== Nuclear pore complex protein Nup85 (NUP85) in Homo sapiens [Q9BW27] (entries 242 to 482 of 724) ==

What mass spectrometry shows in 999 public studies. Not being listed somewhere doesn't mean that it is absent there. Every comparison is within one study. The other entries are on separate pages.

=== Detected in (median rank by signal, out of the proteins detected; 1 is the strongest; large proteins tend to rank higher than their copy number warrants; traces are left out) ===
LUHMES cells: no. 1700 of 4700 (2 studies, 1600 to 1900)
HUVEC: no. 2000 of 6500 (5 studies, 1500 to 3000)
imBMEP-A cells: no. 1500 of 3500 (1 study)
iPSC-derived microglia: no. 2100 of 6700 (2 studies, 1900 to 2300)
CD8+ T cells: no. 1400 of 2900 (1 study)
mobilized peripheral blood CD34+ cells: no. 2300 of 8300 (1 study)
naive T cells: no. 1900 of 5400 (1 study)
ventricular zone: no. 1300 of 2600 (1 study)
SCC13 cells: no. 1700 of 4400 (1 study)
HEK293T cells: no. 1900 of 5600 (38 studies, middle half 1600 to 2200)
leukemic stem/progenitor cells: no. 2300 of 7800 (1 study)
SW48 cells: no. 1500 of 3400 (1 study)
HSC-6 cells: no. 1500 of 3200 (1 study)
NCI-H2030 cells: no. 1900 of 5600 (2 studies, 1400 to 2400)
H9 embryonic stem cells: no. 1700 of 4600 (1 study)
HGEK-16 gingival keratinocytes (Homo sapiens with Aggregatibacter actinomycetemcomitans): no. 1500 of 3300 (1 study)
BE(2)-C cells: no. 1900 of 5400 (2 studies, 1700 to 2100)
SiHa cells: no. 990 of 1400 (1 study)
OVCAR-8 cells: no. 2100 of 6300 (2 studies, 1300 to 2900)
C-28/I2 cells: no. 1600 of 3800 (1 study)
colorectal tumor: no. 2400 of 8000 (2 studies, 1500 to 3200)
HPAC cells: no. 2100 of 6100 (1 study)
HPNE cells: no. 1900 of 4900 (1 study)
cultured adipocytes: no. 2000 of 6000 (1 study)
THP-1 cells: no. 1900 of 5100 (15 studies, middle half 1600 to 2300)
Huh1 cells: no. 2000 of 5900 (2 studies, 1500 to 2600)
pancreatic neuroendocrine neoplasm: no. 2200 of 7000 (1 study)
1BR3-hTERT cells: no. 2300 of 7400 (1 study)
SKOV3-IP1 cells: no. 2100 of 6300 (1 study)
glioma stem cells: no. 2300 of 7000 (3 studies, 1200 to 3300)
H441 cells: no. 2400 of 7600 (3 studies, 1200 to 2500)
HGEK-16 gingival keratinocytes (Homo sapiens with Aggregatibacter aphrophilus with Aggregatibacter actinomycetemcomitans): no. 1600 of 3300 (1 study)
BxPC-3 cells: no. 1600 of 3400 (2 studies)
SW1710 cells: no. 1400 of 2500 (1 study)
1411H cells: no. 1200 of 2100 (1 study)
lymphoblastoid cells: no. 1600 of 3600 (2 studies, 1500 to 1700)
articular chondrocytes: no. 2300 of 7200 (1 study)
cortical plate: no. 1400 of 2600 (1 study)
colorectal cancer organoids: no. 2200 of 6300 (2 studies, 1900 to 2400)
SK-MEL-28 cells: no. 2800 of 11000 (1 study)
PNT1A cells: no. 2000 of 5300 (1 study)
craniopharyngioma: no. 2000 of 5300 (1 study)
PEER cells: no. 1600 of 3400 (1 study)
HT-29 cells: no. 2300 of 7100 (6 studies, 1500 to 2800)
SW1463 cells: no. 2500 of 8600 (1 study)
2-cell embryo: no. 2100 of 6100 (1 study)
Caco-2 cells: no. 2000 of 5200 (5 studies, 1000 to 2400)
LS1034 cells: no. 2400 of 7900 (1 study)
cancer cell lines: no. 2300 of 6900 (2 studies, 1500 to 3100)
WaGa cells (Homo sapiens with Merkel cell polyomavirus): no. 1800 of 4200 (1 study)
CHLA-266 cells: no. 1400 of 2700 (1 study)
MCF-7 cells: no. 2100 of 5900 (23 studies, middle half 1700 to 2400)
HFFF-TERT fibroblasts (Homo sapiens with Human betaherpesvirus 5): no. 2300 of 7000 (2 studies, 2100 to 2600)
BT-549 cells: no. 2300 of 7000 (3 studies, 2300 to 3200)
B-ALL cells: no. 1200 of 1800 (1 study)
CCRF-CEM cells: no. 1700 of 3600 (1 study)
P12-ICHIKAWA cells: no. 1600 of 3300 (1 study)
Ramos cells: no. 1900 of 4500 (5 studies, 1400 to 2900)
liver sinusoidal endothelial cells: no. 2300 of 6800 (1 study)
MO3.13 cells: no. 1400 of 2400 (2 studies, 930 to 1800)
glioblastoma cells: no. 2200 of 6400 (5 studies, 1300 to 4100)
SU-DIPGXIII cells: no. 1400 of 2600 (1 study)
MDA-MB-231 cells: no. 1900 of 4700 (33 studies, middle half 1500 to 2200)
iPSC-derived retinal pigment epithelium: no. 2400 of 7600 (1 study)
PEO1 cells: no. 2200 of 6300 (1 study)
SW1990 cells: no. 2400 of 7000 (1 study)
VL-17A cells: no. 2200 of 6100 (1 study)
A549-ACE2 cells (Homo sapiens with Severe acute respiratory syndrome-related coronavirus): no. 2100 of 5700 (1 study)
triple-negative breast cancer cells: no. 1300 of 2300 (1 study)
fibroblasts (Homo sapiens with Murine respirovirus): no. 2400 of 7300 (1 study)
SCC-25 cells: no. 1600 of 3300 (1 study)
EBC-1 cells: no. 2400 of 7100 (1 study)
PeTa cells: no. 1700 of 3700 (1 study)
hTERT RPE-1 cells: no. 2400 of 7100 (3 studies, 2300 to 2600)
frontal lobe: no. 1500 of 3000 (1 study)
LX-2 cells: no. 2400 of 7300 (2 studies, 1900 to 3000)
Panc-1 cells: no. 2300 of 6600 (5 studies, 1000 to 2500)
mesenchymal stem cells: no. 2400 of 6900 (2 studies, 1500 to 3300)
OE33 cells: no. 1900 of 4600 (2 studies, 1600 to 2200)
MKL-1 cells (Homo sapiens with Merkel cell polyomavirus): no. 1800 of 3900 (1 study)
ovarian tumor: no. 2400 of 7300 (3 studies, 2400 to 2600)
OMM2.3 cells: no. 1600 of 3300 (1 study)
KARPAS-45 cells: no. 1700 of 3400 (1 study)
cardiac microtissue: no. 1600 of 3300 (1 study)
WM239A cells: no. 2400 of 7200 (1 study)
ALL-SIL cells: no. 1600 of 3300 (1 study)
SK-N-SH cells (Homo sapiens with Japanese encephalitis virus): no. 1600 of 3200 (1 study)
JJN-3 cells: no. 2600 of 8400 (1 study)
HBEC3-KT cells: no. 2000 of 4600 (1 study)
Ishikawa cells: no. 2100 of 5400 (2 studies, 1900 to 2300)
H1688 cells: no. 1300 of 2200 (1 study)
cholangiocytes: no. 2500 of 7500 (1 study)
RT-112 cells: no. 1500 of 2600 (2 studies, 1300 to 1600)
HGEK-16 gingival keratinocytes: no. 1600 of 3100 (1 study)
A375 cells: no. 2200 of 6000 (11 studies, middle half 1900 to 2400)
iPSC-derived astrocytes (Homo sapiens with JC polyomavirus): no. 2500 of 7600 (1 study)
gastric cancer cell lines: no. 2500 of 7500 (1 study)
KM12 cells: no. 2200 of 5500 (2 studies, 1900 to 2400)
OCI-AML3 cells: no. 1900 of 4300 (3 studies, 1600 to 2600)
SK-N-BE(2)-C cells: no. 2000 of 4700 (1 study)
vertebra bone marrow: no. 2200 of 5400 (1 study)
THP-1 macrophages (Homo sapiens with Vaccinia virus): no. 2500 of 7200 (1 study)
SF188 cells: no. 1500 of 2800 (1 study)
fibroblasts: no. 2400 of 6800 (5 studies, 1300 to 3700)
endothelial cells: no. 1900 of 4300 (1 study)
MOLT-16 cells: no. 1700 of 3400 (1 study)
SK-N-SH cells: no. 1700 of 3300 (1 study)
induced neurons: no. 2400 of 6700 (4 studies, 2000 to 2900)
transplanted colon organoids: no. 2000 of 4700 (1 study)
germinal vesicle oocytes: no. 2300 of 6000 (1 study)
pelvis bone marrow: no. 2200 of 5500 (1 study)
SUP-T1 cells: no. 1500 of 2700 (2 studies, 1400 to 1600)
HGEK-16 gingival keratinocytes (Homo sapiens with Aggregatibacter aphrophilus): no. 1700 of 3300 (1 study)
synovial fibroblasts: no. 2300 of 6000 (1 study)
thymus: no. 1600 of 3100 (1 study)
pericytes: no. 2400 of 6500 (1 study)
A549 cells (Homo sapiens with Severe acute respiratory syndrome coronavirus 2): no. 1900 of 4100 (4 studies, 1200 to 2200)
endothelial colony forming cells: no. 2700 of 8300 (1 study)
kidney organoids: no. 1900 of 4200 (1 study)
MM.1S cells: no. 2300 of 5600 (8 studies, middle half 1900 to 2500)
OV81.2 cells: no. 2500 of 7200 (1 study)
cerebral organoids: no. 2400 of 6500 (6 studies, 1600 to 3200)
differentiated neural progenitor cells: no. 2300 of 5900 (1 study)
chronic lymphocytic leukemia cells: no. 1900 of 3800 (3 studies, 1700 to 2300)
astrocytes (Homo sapiens with Human immunodeficiency virus 1 with Severe acute respiratory syndrome coronavirus 2): no. 2200 of 5600 (1 study)
iPSC-derived macrophages: no. 2600 of 7200 (2 studies, 1600 to 3600)
BJ-5ta cells: no. 2400 of 6400 (1 study)
HSB-2 cells: no. 1800 of 3300 (1 study)
podocytes: no. 1600 of 2900 (1 study)
bone marrow mesenchymal stem cells: no. 2300 of 5500 (2 studies, 2100 to 2400)
lung tumor: no. 2300 of 5700 (4 studies, 2000 to 4100)
SK-N-SH cells (Homo sapiens with West Nile virus): no. 1700 of 3200 (1 study)
LN-229 cells: no. 1600 of 2900 (1 study)
AC16 cells: no. 2500 of 6500 (2 studies)
astrocytes (Homo sapiens with Severe acute respiratory syndrome coronavirus 2): no. 2300 of 5600 (1 study)
WPMY-1 cells: no. 1700 of 3100 (1 study)
MDA-MB-435 cells: no. 1400 of 2000 (1 study)
neuroblastoma cells: no. 1900 of 3800 (1 study)
brain microvascular endothelial cells: no. 2200 of 4900 (5 studies, 1900 to 2800)
SK-MEL-239 cells: no. 2100 of 4700 (1 study)
induced hepatocytes: no. 2400 of 5900 (1 study)
T47D cells: no. 2200 of 5200 (6 studies, 1900 to 2900)
monocytes: no. 1700 of 2800 (1 study)
THP-1 macrophages: no. 2300 of 5200 (6 studies, 1700 to 2700)
iPSC-derived cardioids: no. 2100 of 4600 (1 study)
colon cancer cells: no. 2500 of 6100 (1 study)
aortic smooth muscle cells: no. 2300 of 5300 (1 study)
H4 cells: no. 2200 of 5100 (1 study)
pancreatic cancer cell lines: no. 1900 of 3500 (1 study)
SW480 and SW620 cells: no. 1900 of 3700 (1 study)
H4 neuroglioma cells: no. 1900 of 3500 (1 study)
enteroids: no. 2500 of 6300 (1 study)
T cells: no. 2000 of 4000 (5 studies, 1500 to 2600)
SNU-387 cells: no. 2500 of 6300 (2 studies, 2300 to 2700)
T2 cells: no. 2200 of 4700 (1 study)
liver metastasis: no. 2700 of 7000 (1 study)
Caco-2 cells (Homo sapiens with Severe acute respiratory syndrome coronavirus 2): no. 2300 of 5100 (4 studies, 1000 to 2700)
placental villi: no. 1800 of 3200 (1 study)
HFF-1 cells (Homo sapiens with Human betaherpesvirus 5): no. 2300 of 5100 (1 study)
MDA-MB-231-LM2 cells: no. 2400 of 5600 (1 study)
NCI-H1975 cells: no. 2800 of 7900 (1 study)
SK-MEL-147 cells: no. 2800 of 8000 (1 study)
MUTZ-3 cells: no. 2100 of 4200 (1 study)
activated CD4+ T cells: no. 1900 of 3400 (1 study)
bone marrow mesenchymal stromal cells: no. 2200 of 4800 (2 studies, 2100 to 2400)
myospheres: no. 1600 of 2500 (1 study)
iPSC-derived neurons: no. 2600 of 6800 (6 studies, 1300 to 3500)
lung microvascular endothelial cells: no. 2200 of 4600 (1 study)
choroid plexus organoids: no. 2600 of 6300 (1 study)
451Lu cells: no. 2000 of 4000 (1 study)
CuFi-5 cells: no. 2000 of 3700 (1 study)
LOUCY cells: no. 2000 of 3600 (1 study)
iPSC-derived astrocytes: no. 2700 of 6800 (4 studies, 2100 to 3600)
2102Ep cells: no. 1800 of 3200 (1 study)
dentate gyrus: no. 2300 of 4900 (1 study)
breast tumor: no. 2400 of 5700 (2 studies, 1800 to 3100)
RPE1 cells: no. 2300 of 5100 (2 studies, 2300 to 2400)
esophagus: no. 2500 of 5900 (2 studies, 1600 to 3400)
Panc 10.05 cells: no. 2400 of 5500 (1 study)
carotid atherosclerotic plaque: no. 2200 of 4400 (1 study)
kidney tubular epithelial cells: no. 3100 of 9200 (1 study)
HEK293A cells: no. 2200 of 4400 (1 study)
coronary artery endothelial cells: no. 2100 of 3900 (2 studies, 2000 to 2100)
B cells: no. 2300 of 4900 (2 studies, 1200 to 3400)
T-ALL cells: no. 2800 of 7500 (1 study)
BT-474 cells: no. 2500 of 5800 (4 studies, 2200 to 3300)
RPMI-8226 cells: no. 2600 of 6200 (2 studies, 2300 to 2900)
NCI-H929 cells: no. 3000 of 8500 (1 study)
CD34+ hematopoietic stem/progenitor cells: no. 2800 of 7000 (1 study)
hepatic stellate cells: no. 2700 of 6400 (1 study)
dermal fibroblasts: no. 2500 of 5900 (5 studies, 2200 to 3700)
HK-2 cells: no. 2300 of 4600 (2 studies, 2100 to 2400)
monocytes (Homo sapiens with Zika virus): no. 1800 of 2800 (1 study)
iPSC-derived podocytes: no. 1900 of 3400 (1 study)
mammary epithelial and breast cancer cell lines: no. 2200 of 4300 (1 study)
A431/CCKBR cells: no. 2000 of 3500 (1 study)
A375R cells: no. 2500 of 5600 (1 study)
skeletal muscle myotubes: no. 1900 of 3400 (2 studies, 1700 to 2200)
DAOY cells: no. 2600 of 5900 (2 studies, 2200 to 2900)
Huh7 xenograft tumor (Homo sapiens with Mus musculus): no. 2200 of 4400 (1 study)
bone marrow plasma cells: no. 2600 of 5900 (1 study)
blood neutrophils: no. 2100 of 3900 (6 studies, 860 to 2700)
melanoma: no. 2900 of 7400 (2 studies, 2800 to 2900)
pelvis: no. 2500 of 5400 (1 study)
AML cells: no. 2600 of 5800 (4 studies, 1700 to 2900)
H1299 cells: no. 2900 of 7500 (2 studies, 1900 to 3900)
diffuse intrinsic pontine glioma cells: no. 2100 of 3800 (1 study)
BT12 cells: no. 1600 of 2400 (1 study)
cerebellum: no. 2100 of 3700 (1 study)
NLF cells: no. 2000 of 3600 (1 study)
iPSC-derived midbrain progenitor cells: no. 2800 of 6700 (1 study)
prostate cancer organoids: no. 2800 of 7100 (1 study)
osteoblasts: no. 2800 of 7100 (1 study)
MEG-01 cells: no. 2900 of 7300 (2 studies, 1700 to 4100)
epidermis: no. 1700 of 2600 (1 study)
UPMD2 cells: no. 1900 of 3200 (1 study)
internal thoracic artery endothelial cells: no. 1900 of 3000 (1 study)
jejunal enteroids: no. 2800 of 6700 (1 study)
stem cell-derived cerebral organoids: no. 2600 of 5600 (1 study)
AsPC-1 cells: no. 2500 of 5300 (2 studies, 2300 to 2700)
Expi293F cells: no. 2000 of 3400 (1 study)
placental villi (Homo sapiens with Zika virus): no. 1900 of 3200 (1 study)
astrocytes: no. 2200 of 4000 (3 studies, 1500 to 2500)
143B cells: no. 2300 of 4500 (1 study)
Patu-T cells: no. 1800 of 2800 (1 study)
SQ20B cells: no. 2000 of 3200 (1 study)
sperm: no. 2400 of 5000 (4 studies, 2100 to 2700)
Purkinje cells: no. 2000 of 3400 (1 study)
pancreatic stroma: no. 2500 of 5300 (1 study)
MNT-1 cells: no. 2600 of 5800 (2 studies, 2100 to 3200)
IMR-32 cells: no. 2000 of 3200 (1 study)
pheochromocytoma cells: no. 2100 of 3600 (1 study)
induced regulatory T cells: no. 2100 of 3500 (1 study)
HCT-15 cells: no. 2600 of 5400 (1 study)
RCC4 cells: no. 2800 of 6300 (1 study)
KGN cells: no. 2200 of 4100 (3 studies, 2200 to 3300)
skull bone marrow: no. 2300 of 4300 (1 study)
granulosa cells: no. 2400 of 4600 (3 studies, 2000 to 2500)
pluripotent stem cell-derived neurons: no. 2200 of 4100 (1 study)
skin organoid epidermis: no. 3000 of 7100 (1 study)
AGS cells: no. 2600 of 5300 (3 studies, 1600 to 2700)